Pre-mRNA-splicing factor SLU7 (SLU7), Homo sapiens (entries 1 to 184 of 369)

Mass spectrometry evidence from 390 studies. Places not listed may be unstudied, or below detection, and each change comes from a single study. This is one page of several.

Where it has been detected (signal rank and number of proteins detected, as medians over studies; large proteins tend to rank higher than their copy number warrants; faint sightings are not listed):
3D bone model; rank 750 of 3300 (1 study)
Flp-In T-REx 293 cells; rank 1600 of 8300 (1 study)
NALM-6 cells; rank 1800 of 8100 (1 study)
soleus muscle; rank 1500 of 5800 (1 study)
RC-K8 cells; rank 1800 of 7800 (1 study)
HaCaT cells (Homo sapiens with Human alphaherpesvirus 1); rank 1700 of 5800 (1 study)
UM-UC-3 cells; rank 1700 of 5200 (1 study)
breast; rank 2000 of 7300 (1 study)
U1 cells (Homo sapiens with Human immunodeficiency virus 1); rank 2000 of 6400 (1 study)
OCI-Ly1 cells; rank 2200 of 7900 (1 study)
embryoid bodies; rank 2200 of 7200 (1 study)
MO3.13 cells; rank 1100 of 1600 (1 study)
LM2 cells; rank 2300 of 7400 (1 study)
BeWo b30 cells; rank 1700 of 4000 (1 study)
giant cell tumor of bone cells; rank 2400 of 7000 (1 study)
SNU-C5 cells (Homo sapiens with Escherichia coli); rank 2800 of 9100 (1 study)
MEL202 R625G-DEG cells; rank 2600 of 7900 (1 study)
osteosarcoma cells; rank 2500 of 7100 (1 study)
MD55A3 cells; rank 2600 of 7700 (1 study)
SK-MEL-28 cells; rank 3100 of 11000 (1 study)
ARPE-19 cells; rank 2700 of 8300 (1 study)
1321N1 cells; rank 3100 of 11000 (1 study)
K029A cells; rank 2400 of 6600 (1 study)
A549-ACE2 cells; rank 2400 of 6300 (1 study)
Merkel cell carcinoma xenograft tumor (Homo sapiens with Mus musculus); rank 3100 of 11000 (1 study)
Panc 10.05 cells; rank 2300 of 5500 (1 study)
SNU-C5 cells; rank 2800 of 8000 (1 study)
BT-20 cells; rank 2900 of 8100 (1 study)
urothelial cells; rank 2800 of 7500 (1 study)
HFFF-TERT fibroblasts (Homo sapiens with Human betaherpesvirus 5); rank 2700 of 7000 (2 studies)
RKO cells; rank 2700 of 7000 (5 studies, 1600 to 3800)
iPSC-derived retinal pigment epithelium; rank 2800 of 7600 (1 study)
AMO-1 cells; rank 2400 of 5300 (1 study)
NCI-H929 cells; rank 3000 of 8500 (1 study)
D283 Med cells; rank 3200 of 9600 (1 study)
MOLT-4 cells; rank 2400 of 5000 (1 study)
CD4+ T cells; rank 2900 of 7700 (1 study)
urothelial cells (Homo sapiens with BK polyomavirus); rank 2900 of 7500 (1 study)
Flp-In 293 cells; rank 2900 of 7700 (1 study)
BT-549 cells; rank 2800 of 7000 (3 studies, 2800 to 3900)
HT-1080 cells; rank 3100 of 8500 (2 studies, 2600 to 3700)
Caco-2 cells; rank 2900 of 7100 (2 studies, 2000 to 3800)
SEM cells; rank 3100 of 8100 (1 study)
SK-MEL-147 cells; rank 3100 of 8000 (1 study)
HFFF-TERT fibroblasts (Homo sapiens with human cytomegalovirus); rank 3000 of 7300 (1 study)
meibomian gland carcinoma cells; rank 2100 of 3800 (1 study)
A549-ACE2 cells (Homo sapiens with Severe acute respiratory syndrome coronavirus 2); rank 2700 of 6300 (1 study)
PC-3 cells; rank 3000 of 7500 (2 studies, 1400 to 4600)
T-ALL cells; rank 3000 of 7500 (1 study)
MM.1S cells; rank 2800 of 6400 (6 studies, 2200 to 4000)
KBM-7 cells; rank 3000 of 7500 (1 study)
T-REx-293 cells; rank 2900 of 7100 (2 studies, 2700 to 3100)
proximal tubular epithelial cells; rank 2800 of 6400 (1 study)
GP2d cells; rank 2800 of 6200 (1 study)
BLM cells; rank 3100 of 7700 (1 study)
A375 cells; rank 2900 of 6500 (8 studies, middle half 2500 to 3300)
cervical squamous cell carcinoma cells; rank 2900 of 6300 (1 study)
RS4;11 cells; rank 2800 of 5800 (1 study)
mesangial cells; rank 3000 of 6800 (1 study)
KMS-34 cells; rank 2500 of 4700 (1 study)
renal proximal tubular epithelial cells; rank 3200 of 7500 (1 study)
SW1990 cells; rank 3100 of 7000 (1 study)
cultured breast cell line; rank 3100 of 6900 (1 study)
LPS141 cells; rank 3400 of 8200 (1 study)
renal proximal tubular epithelial cells (Homo sapiens with BK polyomavirus); rank 3200 of 7500 (1 study)
JJN-3 cells; rank 3400 of 8400 (1 study)
HL-60 cells; rank 2800 of 5500 (2 studies, 2300 to 3200)
Ishikawa cells; rank 3100 of 6800 (1 study)
PSN1 cells; rank 3600 of 8900 (1 study)
KM12L4a cells; rank 2800 of 5600 (1 study)
293T cells; rank 3300 of 7600 (1 study)
foreskin fibroblasts; rank 3200 of 7200 (1 study)
PLB-985 cells; rank 3000 of 5900 (1 study)
293T cells (Homo sapiens with Severe acute respiratory syndrome coronavirus 2); rank 3400 of 7600 (1 study)
KYSE-270 cells; rank 3500 of 8300 (1 study)
THP-1 cells; rank 3100 of 6100 (7 studies, 1200 to 3900)
GAMG cells; rank 3300 of 7000 (2 studies, 2200 to 4400)
MIA PaCa-2 cells; rank 3100 of 6100 (7 studies, 2400 to 4700)
TIG-3 cells; rank 3200 of 6700 (1 study)
fibroblasts (Homo sapiens with Murine respirovirus); rank 3400 of 7300 (1 study)
A549 cells (Homo sapiens with Influenza A virus); rank 3800 of 8800 (2 studies, 2700 to 4800)
bone marrow mesenchymal stem cells; rank 3400 of 7100 (1 study)
HEK293T cells; rank 3400 of 7000 (22 studies, middle half 2500 to 3800)
Jurkat cells; rank 3300 of 6500 (9 studies, middle half 3100 to 3800)
SW620 cells; rank 3400 of 7200 (2 studies, 3100 to 3800)
cultured cancer cells; rank 3700 of 8300 (1 study)
Huh7 cells (Homo sapiens with Severe acute respiratory syndrome coronavirus 2); rank 3500 of 7600 (1 study)
MV4-11 cells; rank 3200 of 6000 (3 studies, 1800 to 4400)
THP-1 macrophages; rank 3100 of 5900 (2 studies, 2500 to 3800)
T24 cells; rank 3600 of 7700 (2 studies, 2700 to 4500)
LM3 cells; rank 3000 of 5300 (1 study)
K562 cells; rank 3500 of 7100 (13 studies, middle half 3100 to 3900)
OCI-AML2 cells; rank 3000 of 5200 (2 studies, 2600 to 3400)
A549 cells; rank 3600 of 7300 (13 studies, middle half 2500 to 4200)
LS174T cells; rank 3200 of 6000 (1 study)
SIG-M5 cells; rank 3200 of 5800 (1 study)
HMC3 cells; rank 3800 of 8100 (2 studies, 2400 to 5100)
ML-2 cells; rank 3200 of 5800 (1 study)
lymphoma cell lines; rank 4000 of 9100 (1 study)
iPSC-derived neural cells; rank 3800 of 8300 (1 study)
Kasumi-1 cells; rank 3000 of 5200 (2 studies, 2800 to 3300)
A549 cells (Homo sapiens with Simian adenovirus Y25 with Severe acute respiratory syndrome coronavirus 2); rank 3400 of 6400 (1 study)
BT-474 cells; rank 3600 of 7300 (2 studies, 2800 to 4400)
A673 cells; rank 3400 of 6300 (1 study)
embryonic stem cells; rank 3800 of 8000 (4 studies, 3300 to 4600)
HEK293 Flp-In cells; rank 3900 of 8400 (1 study)
RCC4 cells; rank 3400 of 6300 (1 study)
DKFZ-BT40 cells; rank 3200 of 5600 (1 study)
HEK293 cells; rank 3600 of 7200 (23 studies, middle half 3300 to 4400)
DLD-1 cells; rank 4100 of 8900 (3 studies, 2000 to 4200)
HMy2.C1R cells; rank 3800 of 7700 (1 study)
brain microvascular endothelial cells; rank 3300 of 5900 (2 studies, 2300 to 4300)
cancer cell lines; rank 3600 of 6900 (2 studies, 3100 to 4100)
hESC-derived organoids; rank 3700 of 7200 (1 study)
Huh7 cells (Homo sapiens with SARS coronavirus); rank 3500 of 6500 (1 study)
22Rv1 cells; rank 3400 of 6000 (3 studies, 3100 to 3400)
liver; rank 3800 of 7500 (2 studies, 2300 to 5300)
U-937 cells; rank 3400 of 6100 (4 studies, 2400 to 3900)
HCT116 cells; rank 3600 of 6700 (15 studies, middle half 3000 to 4000)
PANC-1 cells; rank 3700 of 7200 (4 studies, 3200 to 4500)
ovarian clear cell carcinoma cells; rank 3400 of 6100 (1 study)
OCI-AML5 cells; rank 3400 of 5900 (1 study)
LS180 cells; rank 4600 of 11000 (1 study)
colon organoids; rank 3800 of 7500 (1 study)
naive pluripotent stem cells; rank 2900 of 4300 (1 study)
MDA-MB-231 cells; rank 3600 of 6500 (12 studies, middle half 3000 to 4100)
EOL-1 cells; rank 3400 of 5900 (1 study)
THP-1 cells (Homo sapiens with Semliki Forest virus); rank 3100 of 4900 (1 study)
kidney tubular epithelial cells; rank 4300 of 9200 (1 study)
PL-21 cells; rank 3400 of 5700 (1 study)
AsPC-1 cells; rank 3600 of 6700 (1 study)
Caco-2 cells (Homo sapiens with Severe acute respiratory syndrome coronavirus 2); rank 3800 of 7400 (1 study)
A431 cells; rank 4000 of 8000 (2 studies, 3600 to 4300)
MAST109 cells; rank 4200 of 8700 (1 study)
LP-1 cells; rank 4000 of 8100 (1 study)
HaCaT cells; rank 4100 of 8400 (3 studies, 1600 to 4500)
NCI-H2030 cells; rank 4000 of 7900 (1 study)
MCF7 cells; rank 4000 of 7800 (11 studies, middle half 3400 to 4100)
N/TERT-1 keratinocytes; rank 3700 of 6900 (1 study)
trophectoderm-like cells; rank 4200 of 8600 (1 study)
UT-7 cells; rank 3400 of 5900 (1 study)
fibroblasts (Homo sapiens with human cytomegalovirus); rank 3700 of 6600 (1 study)
143B cells; rank 3000 of 4500 (1 study)
A-498 cells; rank 3900 of 7400 (1 study)
SK-MEL-2 cells; rank 3700 of 6600 (1 study)
SD-1 cells; rank 3400 of 5700 (1 study)
prostate cancer cells; rank 3400 of 5800 (2 studies, 560 to 6300)
U2OS cells; rank 3900 of 7400 (7 studies, 2500 to 4800)
T47D cells; rank 3500 of 5800 (2 studies, 2900 to 4000)
OCI-AML3 cells; rank 3500 of 6000 (1 study)
EBC-1 cells; rank 3800 of 7100 (1 study)
fibroblasts; rank 3900 of 7500 (2 studies, 3400 to 4500)
SH-SY5Y cells; rank 4200 of 8400 (9 studies, middle half 3500 to 4400)
RPMI-8226 cells; rank 3600 of 6200 (2 studies, 2900 to 4300)
OVCAR-8 cells; rank 3600 of 6300 (2 studies, 3400 to 3900)
Mast97 cells; rank 4300 of 8700 (1 study)
A1847 cells; rank 3000 of 4400 (1 study)
Calu-3 cells (Homo sapiens with Severe acute respiratory syndrome coronavirus 2); rank 4000 of 7400 (3 studies, 3700 to 5000)
osteoblasts; rank 3900 of 7100 (1 study)
HFFF2 cells (Homo sapiens with Human betaherpesvirus 5); rank 3800 of 6800 (1 study)
bone marrow plasma cells; rank 3600 of 5900 (1 study)
iPSC-derived cardiomyocytes; rank 4300 of 8600 (2 studies, 3600 to 4900)
valve interstitial cells; rank 4000 of 7600 (1 study)
HUVEC; rank 4100 of 7900 (2 studies, 3400 to 4800)
TT cells; rank 4200 of 8100 (1 study)
tumor pericytes; rank 3500 of 5600 (1 study)
AML cells; rank 3700 of 6200 (2 studies, 2900 to 4400)
SW480 cells; rank 3900 of 6900 (7 studies, 1700 to 4900)
MOLM-13 cells; rank 4100 of 7600 (2 studies, 3400 to 4700)
HAP1 cells; rank 4000 of 7400 (6 studies, 2000 to 4300)
VL-17A cells; rank 3700 of 6100 (1 study)
NCI-H1975 cells; rank 4200 of 7900 (1 study)
peripheral blood leukemia cells; rank 3600 of 5800 (1 study)
NB4 cells; rank 3700 of 6000 (1 study)
neural progenitor cells; rank 4100 of 7500 (2 studies, 3500 to 4700)
leukemic stem/progenitor cells; rank 4200 of 7800 (1 study)
SKM-1 cells; rank 3700 of 6000 (1 study)
Ewing sarcoma cells; rank 4100 of 7300 (1 study)
metastatic pancreatic ductal adenocarcinoma tumor; rank 4000 of 7000 (1 study)
Hs 578T cells; rank 3600 of 5600 (2 studies, 3500 to 3600)
A549 cells (Homo sapiens with Human adenovirus C serotype 5); rank 3600 of 5600 (1 study)
MM6 cells; rank 3700 of 5900 (1 study)
DAOY cells; rank 4000 of 7000 (1 study)
HFFF2 cells; rank 3900 of 6700 (1 study)